SEPTIN6 – Septin-6 in Homo sapiens [Q14141] (entries 1 to 250 of 751)

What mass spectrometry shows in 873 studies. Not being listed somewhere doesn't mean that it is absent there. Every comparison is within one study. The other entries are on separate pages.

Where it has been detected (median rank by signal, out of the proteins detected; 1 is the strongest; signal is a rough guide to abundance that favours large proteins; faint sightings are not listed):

* memory T cells: #160 of 5500 (1 study)
* naive T cells: #170 of 5400 (1 study)
* thymus: #170 of 3100 (1 study)
* iPSC-derived neural stem cells (Homo sapiens with Zika virus): #120 of 1500 (1 study)
* CD8+ T cell clones: #170 of 2800 (1 study)
* HFFF2 cells: #270 of 6700 (1 study)
* ALL-SIL cells: #200 of 3300 (1 study)
* parietal cortex: #220 of 3700 (1 study)
* chronic lymphocytic leukemia cells: #220 of 3800 (3 studies, 220 to 320)
* umbilical cord blood: #170 of 2200 (1 study)
* induced regulatory T cells: #230 of 3500 (1 study)
* occipital cortex: #260 of 3800 (1 study)
* PEER cells: #250 of 3400 (1 study)
* LOUCY cells: #260 of 3600 (1 study)
* CD34+ hematopoietic stem/progenitor cells: #360 of 7000 (1 study)
* JeKo-1 cells: #330 of 5500 (1 study)
* CD3+ T cells: #260 of 3100 (1 study)
* CCRF-CEM cells: #280 of 3600 (1 study)
* MOLT-16 cells: #270 of 3400 (1 study)
* peripheral blood mononuclear cells: #360 of 5900 (5 studies, 230 to 440)
* B-ALL cells: #210 of 1800 (1 study)
* conventional CD4+ T cells: #280 of 3000 (1 study)
* BJ fibroblasts: #260 of 2500 (1 study)
* temporal lobe: #330 of 3800 (1 study)
* P12-ICHIKAWA cells: #320 of 3300 (1 study)
* nasal mucosa: #350 of 4000 (1 study)
* ME-1 cells: #420 of 5800 (1 study)
* CD4+CCR6+ T cells: #400 of 5000 (1 study)
* KG-1a cells: #450 of 6000 (1 study)
* KARPAS-45 cells: #340 of 3400 (1 study)
* mammary xenograft tumor (Homo sapiens with Mus musculus): #530 of 8100 (1 study)
* regulatory T cells: #330 of 3100 (1 study)
* Jurkat cells: #430 of 5000 (18 studies, middle half 350 to 740)
* activated CD4+ T cells: #360 of 3400 (1 study)
* HSB-2 cells: #360 of 3300 (1 study)
* HPB-ALL cells: #360 of 3200 (1 study)
* lymphoma cell lines: #610 of 9100 (1 study)
* CD8+ CAR-T cells: #510 of 6400 (1 study)
* SUP-T1 cells: #340 of 2700 (2 studies, 280 to 390)
* CD4+ T cells: #460 of 5200 (4 studies, 170 to 4100)
* platelets: #380 of 3100 (7 studies, 180 to 1300)
* T-ALL cells: #490 of 4800 (2 studies, 400 to 590)
* differentiated SH-SY5Y cells: #260 of 1300 (1 study)
* anus: #360 of 2600 (1 study)
* KG-1 cells: #560 of 6000 (1 study)
* OCI-Ly1 cells: #650 of 7900 (1 study)
* spleen: #420 of 3200 (1 study)
* tonsil: #460 of 3600 (2 studies, 450 to 470)
* appendix: #350 of 2000 (1 study)
* white blood cells: #360 of 2100 (2 studies, 340 to 380)
* dorsolateral prefrontal cortex: #430 of 2800 (1 study)
* T cells: #490 of 3700 (7 studies, 330 to 850)
* sensorimotor cortex: #460 of 3200 (1 study)
* RS4;11 cells: #620 of 5800 (1 study)
* Burkitt lymphoma tumor: #570 of 4900 (1 study)
* pleura: #610 of 5500 (1 study)
* peripheral blood leukocytes: #540 of 4100 (1 study)
* medulla oblongata: #460 of 2900 (1 study)
* middle temporal gyrus: #490 of 3200 (1 study)
* temporal cortex: #600 of 4800 (2 studies, 590 to 600)
* hippocampal graft (Homo sapiens with Mus musculus): #760 of 7600 (1 study)
* Ramos cells: #590 of 4500 (5 studies, 360 to 660)
* peripheral blood leukemia cells: #670 of 5600 (3 studies, 610 to 750)
* SD-1 cells: #690 of 5700 (1 study)
* SET-2 cells: #720 of 5900 (1 study)
* adrenal gland: #750 of 6300 (3 studies, 730 to 3900)
* naive B cells: #410 of 1800 (1 study)
* TEX cells: #790 of 6800 (1 study)
* CD8+ T cells: #480 of 2400 (4 studies, 220 to 1200)
* MOLT-4 cells: #730 of 5600 (2 studies, 540 to 930)
* mature monocyte-derived dendritic cells (Homo sapiens with human herpesvirus 2): #610 of 3800 (1 study)
* neutrophils: #560 of 3200 (3 studies, 560 to 610)
* cerebral thrombus: #230 of 530 (1 study)
* frontal cortex: #610 of 3700 (5 studies, 310 to 780)
* EOL-1 cells: #780 of 5900 (1 study)
* HFFF2 cells (Homo sapiens with Human betaherpesvirus 5): #840 of 6800 (1 study)
* cerebellar cortex: #340 of 1100 (2 studies, 250 to 440)
* cerebellum: #630 of 3700 (5 studies, 280 to 700)
* JJN-3 cells: #950 of 8400 (1 study)
* seminal vesicle: #440 of 1800 (1 study)
* leukocytes: #310 of 880 (1 study)
* intermediate monocytes: #670 of 4100 (1 study)
* blood neutrophils: #650 of 3800 (9 studies, middle half 570 to 770)
* monocyte-derived mature dendritic cells (Homo sapiens with Human alphaherpesvirus 2): #650 of 3900 (1 study)
* KBM-7 cells: #930 of 7500 (1 study)
* RPMI-8226 cells: #760 of 4900 (3 studies, 670 to 1700)
* brain: #680 of 3800 (5 studies, 220 to 1800)
* bone marrow: #680 of 3800 (2 studies, 570 to 790)
* SK-N-BE(2)-C cells: #760 of 4700 (1 study)
* monocyte-derived mature dendritic cells (Homo sapiens with Human alphaherpesvirus 1): #690 of 3900 (1 study)
* IMR-32 cells: #620 of 3200 (1 study)
* monocyte-derived mature dendritic cells: #700 of 3900 (1 study)
* mature monocyte-derived dendritic cells (Homo sapiens with human herpesvirus 1): #690 of 3800 (1 study)
* carotid artery: #530 of 2200 (1 study)
* SK-N-BE(2) cells: #920 of 6600 (2 studies, 570 to 1300)
* CD4+ CAR-T cells: #820 of 5100 (1 study)
* thrombus: #400 of 1200 (1 study)
* mobilized peripheral blood CD34+ cells: #1100 of 8300 (1 study)
* microglia: #990 of 7200 (1 study)
* peripheral blood AML blasts: #870 of 5500 (1 study)
* HMy2.C1R cells: #1000 of 7700 (1 study)
* mature monocyte-derived dendritic cells: #730 of 3800 (1 study)
* AML blasts: #900 of 5800 (2 studies, 720 to 1100)
* AML cells: #880 of 5400 (2 studies, 780 to 980)
* blood platelets: #530 of 1900 (3 studies, 170 to 540)
* bone marrow plasma cells: #770 of 3900 (1 study)
* MM.1S cells: #920 of 5600 (8 studies, middle half 700 to 1100)
* BT-20 cells: #960 of 6000 (2 studies, 950 to 970)
* cerebral cortex: #850 of 4700 (4 studies, 670 to 1000)
* UT-7 cells: #970 of 5900 (1 study)
* soleus muscle: #960 of 5800 (1 study)
* SH-SY5Y cells: #1100 of 7100 (14 studies, middle half 460 to 1400)
* Mono-Mac-6 cells: #990 of 6000 (1 study)
* MM6 cells: #1000 of 5900 (1 study)
* HMC3 cells: #1200 of 8200 (1 study)
* gingival crevicular fluid (Homo sapiens with microbial community): #650 of 2500 (1 study)
* amygdala: #540 of 1700 (1 study)
* teratoma: #770 of 3400 (1 study)
* induced neurons: #1000 of 5900 (5 studies, 440 to 1500)
* entorhinal cortex: #930 of 4800 (1 study)
* COR-L24 cells: #1200 of 8500 (1 study)
* hippocampus: #870 of 4100 (4 studies, 510 to 1300)
* NT2-D1 cells: #940 of 4800 (1 study)
* blood: #800 of 3400 (1 study)
* gastric tumor tissue immune cells: #560 of 1600 (1 study)
* SKM-1 cells: #1100 of 6000 (1 study)
* PLB-985 cells: #1100 of 5900 (1 study)
* low-density neutrophils: #820 of 3200 (1 study)
* OCI-AML2 cells: #970 of 4400 (2 studies, 640 to 1300)
* placenta: #740 of 2500 (1 study)
* CD34+ bone marrow cells: #940 of 4100 (1 study)
* perirhinal cortex: #1000 of 4900 (1 study)
* prefrontal cortex: #600 of 1600 (3 studies, 530 to 840)
* NLF cells: #890 of 3600 (1 study)
* stem cell-derived cardiomyocyte aggregates: #940 of 4000 (1 study)
* AMO-1 cells: #950 of 3900 (2 studies, 790 to 1100)
* MKN45 cells: #750 of 2400 (1 study)
* pluripotent stem cell-derived neurons: #970 of 4100 (1 study)
* NBL-S cells: #950 of 3900 (1 study)
* lymphoblastoid cells: #920 of 3600 (2 studies, 400 to 1500)
* OPM-2 cells: #1400 of 8100 (1 study)
* monocyte-derived dendritic cells: #710 of 2100 (1 study)
* HEL92.1.7 cells: #1200 of 5800 (1 study)
* A549 cells (Homo sapiens with Simian adenovirus Y25 with Severe acute respiratory syndrome coronavirus 2): #1200 of 6400 (1 study)
* SIG-M5 cells: #1200 of 5800 (1 study)
* leukemic stem/progenitor cells: #1400 of 7800 (1 study)
* NB4 cells: #1100 of 4900 (2 studies, 920 to 1300)
* OCI-AML5 cells: #1200 of 5900 (1 study)
* glioblastoma tumor: #870 of 3100 (1 study)
* NCI-H929 cells: #1500 of 8500 (1 study)
* circulating osteoprogenitor cells: #850 of 2900 (1 study)
* MOLM-13 cells: #1100 of 4800 (4 studies, 440 to 2100)
* acute myeloid leukemia cells: #1000 of 4300 (1 study)
* substantia nigra: #1100 of 4800 (3 studies, 1000 to 1800)
* HEK293T cells (Homo sapiens with Human immunodeficiency virus 2): #460 of 820 (1 study)
* cytotrophoblast progenitor cells: #880 of 2900 (1 study)
* iPSC-derived midbrain dopaminergic neurons: #1300 of 6800 (2 studies, 840 to 1900)
* DAOY cells: #1400 of 7000 (1 study)
* Kasumi-1 cells: #1100 of 4500 (3 studies, 840 to 1400)
* iPSC-derived microglia: #1200 of 4800 (4 studies, 820 to 2500)
* thyroid: #780 of 2200 (1 study)
* kidney organoids: #1000 of 3800 (2 studies, 640 to 1400)
* HFE145 cells: #820 of 2400 (1 study)
* HL-60 cells: #1200 of 4600 (6 studies, 360 to 1900)
* SK-N-BE(2) cells (Homo sapiens with Human alphaherpesvirus 3): #1300 of 5600 (1 study)
* ML-2 cells: #1300 of 5800 (1 study)
* LP-1 cells: #1600 of 8100 (1 study)
* premotor cortex: #1100 of 3700 (1 study)
* bone marrow leukemic blasts: #820 of 2200 (1 study)
* bronchoalveolar lavage fluid: #1200 of 4600 (1 study)
* CA1 region of hippocampus: #1300 of 5300 (1 study)
* articular chondrocytes: #1500 of 7200 (1 study)
* HEK293T cells (Homo sapiens with Human immunodeficiency virus 1): #510 of 800 (1 study)
* colon submucosa/wall: #990 of 3000 (1 study)
* monocytes (Homo sapiens with Zika virus): #960 of 2800 (1 study)
* KYSE-270 cells: #1600 of 8300 (1 study)
* MelJuSo cells: #1500 of 6700 (1 study)
* gastric tumor stroma: #720 of 1500 (1 study)
* decidua: #790 of 1900 (1 study)
* MDA-MB-468 cells: #1400 of 5600 (5 studies, 1000 to 3700)
* frontal lobe: #1000 of 3000 (1 study)
* skin-derived mast cells: #1200 of 4100 (1 study)
* MV4-11 cells: #1500 of 6300 (6 studies, 960 to 2200)
* B cells: #1000 of 2900 (3 studies, 400 to 1700)
* lentoid bodies: #1700 of 8700 (1 study)
* midbrain organoids: #1200 of 4400 (2 studies, 280 to 2200)
* THP-1 cells: #1400 of 5900 (13 studies, middle half 1200 to 1900)
* cerebral organoids: #1400 of 5700 (8 studies, middle half 1200 to 2300)
* MO3.13 cells: #690 of 1300 (1 study)
* dentate gyrus: #1300 of 4900 (1 study)
* medulloblastoma: #1700 of 7700 (2 studies, 1200 to 2200)
* brainstem organoids: #1100 of 3000 (1 study)
* GAMG cells: #1600 of 7000 (2 studies, 680 to 2600)
* neuroblastoma cells: #1000 of 2700 (2 studies, 520 to 1500)
* iPSC-derived neurons: #1600 of 6800 (6 studies, 480 to 2300)
* monocytes: #1100 of 2900 (4 studies, 1000 to 1100)
* white matter: #1200 of 3600 (3 studies, 860 to 1900)
* prostate: #1000 of 2500 (2 studies, 480 to 1600)
* MNT-1 cells: #1500 of 5800 (2 studies, 1200 to 1900)
* cortical neurons: #950 of 2200 (1 study)
* NCI-H1975 cells: #1500 of 5500 (2 studies, 1400 to 1600)
* BE(2)-C cells: #1500 of 5400 (2 studies, 1100 to 1900)
* iPSC-derived neural stem cells (Homo sapiens with Dengue virus): #800 of 1500 (1 study)
* iPSC-derived neural cells: #1900 of 8300 (1 study)
* tumor interstitial fluid: #980 of 2200 (1 study)
* C1R cells: #980 of 2200 (1 study)
* SK-N-SH cells: #1200 of 3300 (1 study)
* iPSC-derived neural stem cells: #810 of 1500 (1 study)
* monocyte-derived macrophages: #1500 of 5000 (8 studies, middle half 1200 to 2100)
* SK-MEL-28 cells: #2200 of 11000 (1 study)
* olfactory bulb: #1200 of 3000 (2 studies, 840 to 1500)
* meninges: #1100 of 2400 (1 study)
* PL-21 cells: #1700 of 5700 (1 study)
* SK-N-SH cells (Homo sapiens with West Nile virus): #1200 of 3200 (1 study)
* SK-N-SH cells (Homo sapiens with Japanese encephalitis virus): #1200 of 3200 (1 study)
* iPSC-derived neuronal cells: #1900 of 7600 (1 study)
* cultured breast cell line: #1800 of 6900 (1 study)
* NCI-H2030 cells: #1700 of 5600 (2 studies, 1600 to 1700)
* sputum: #1100 of 2600 (1 study)
* iPSC-derived cortical neurons: #1700 of 5500 (2 studies, 730 to 2600)
* paraganglioma: #1300 of 3500 (1 study)
* left atrium: #1600 of 5300 (1 study)
* brainstem: #1400 of 4000 (1 study)
* heart: #1200 of 2800 (3 studies, 800 to 3000)
* high-grade glioma: #1600 of 4600 (1 study)
* neurons: #1700 of 5800 (1 study)
* cartilage chondrocytes: #1300 of 3100 (1 study)
* HAP1 cells: #1900 of 7000 (11 studies, middle half 1500 to 2700)
* pancreatic tumor: #2000 of 7600 (3 studies, 1700 to 2100)
* saliva (microbial community with Homo sapiens): #870 of 1400 (1 study)
* OV81.2 cells: #2000 of 7200 (1 study)
* urinary bladder: #1300 of 3100 (2 studies, 1100 to 1600)
* bile duct: #1200 of 2800 (2 studies, 590 to 1900)
* iPSC-derived dopaminergic neurons: #2300 of 8800 (1 study)
* iPSC-derived macrophages: #1800 of 5300 (3 studies, 1300 to 2200)
* right atrium: #1800 of 5200 (2 studies, 1400 to 2100)
* occipital artery: #1600 of 4200 (1 study)
* sperm: #1700 of 5000 (4 studies, 1300 to 1900)
* endometrium: #1600 of 4000 (1 study)
* medulloblastoma tumor: #2300 of 8300 (1 study)
* LGG275 astrocytoma cells: #1800 of 5300 (1 study)
* tumor-associated macrophages: #1700 of 4700 (2 studies, 860 to 2500)
* iPS cells: #2100 of 7100 (2 studies, 1400 to 2800)
* chorionic villi: #980 of 1500 (1 study)
* macrophages: #1600 of 3900 (1 study)
* A673 cells: #2000 of 5900 (2 studies, 1600 to 2300)
* NB1 cells: #2300 of 8300 (2 studies, 2000 to 2600)
* cortical organoids: #1800 of 4900 (4 studies, 1200 to 2700)
* K029A cells: #2100 of 6600 (1 study)
* 2102Ep cells: #1500 of 3200 (1 study)